## Bos taurus SND1, Staphylococcal nuclease domain-containing protein 1 [Q863B3]

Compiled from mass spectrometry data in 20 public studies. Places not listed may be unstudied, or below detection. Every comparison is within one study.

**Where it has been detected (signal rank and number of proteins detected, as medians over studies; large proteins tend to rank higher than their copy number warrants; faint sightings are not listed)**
* MDBK cells (Bos taurus with Caprine alphaherpesvirus 1) — rank 82 of 3100 (1 study)
* MDBK cells — rank 94 of 3100 (1 study)
* rumen epithelium — rank 110 of 3000 (1 study)
* blastocyst — rank 95 of 2200 (2 studies, 64 to 130)
* peripheral blood lymphocytes — rank 120 of 1900 (1 study)
* anterior pituitary — rank 170 of 3800 (1 study)
* endometrial epithelial cells — rank 140 of 1700 (1 study)
* testis — rank 240 of 4400 (1 study)
* myoblasts — rank 320 of 4800 (1 study)
* arcuate nucleus — rank 310 of 4300 (1 study)
* corpus luteum — rank 220 of 1700 (1 study)
* cumulus cells — rank 310 of 2100 (1 study)
* kidney — rank 560 of 5200 (1 study)
* milk somatic cells — rank 330 of 1500 (1 study)
* granulosa cells — rank 550 of 4100 (1 study)
* soft palate epithelial cells (Bos taurus with Foot-and-mouth disease virus) — rank 500 of 2400 (1 study)
* submandibular gland — rank 1100 of 3100 (1 study)

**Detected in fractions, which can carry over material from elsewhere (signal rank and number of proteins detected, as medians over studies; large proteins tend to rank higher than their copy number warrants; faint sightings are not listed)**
* endometrium, decellularized extracellular matrix — rank 200 of 1900 (1 study)
* oviduct, decellularized extracellular matrix — rank 240 of 2500 (1 study)
* ovarian medulla, decellularized extracellular matrix — rank 280 of 2200 (1 study)
* ovarian cortex, decellularized extracellular matrix — rank 310 of 1900 (1 study)

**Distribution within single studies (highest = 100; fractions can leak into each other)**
* blastocyst 100, 8-12 cell embryo 4

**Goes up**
* blastocyst vs 8-12 cell stage, in pools of 4 in vivo-developed embryos from Holstein donor cows: quantified only in blastocyst (n=4)
* heat inactivation after EV depletion vs no heat inactivation, in small extracellular vesicles isolated by ultracentrifugation from foetal bovine serum: 2.9-fold (n=3)
* heat inactivation after EV depletion vs heat inactivation before EV depletion, in small extracellular vesicles isolated by ultracentrifugation from foetal bovine serum: 2.5-fold (n=3)

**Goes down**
* estrous cycle day 8-12 vs day 5-7, in corpus luteum of German Fleckvieh dairy cows: 2-fold (n=8)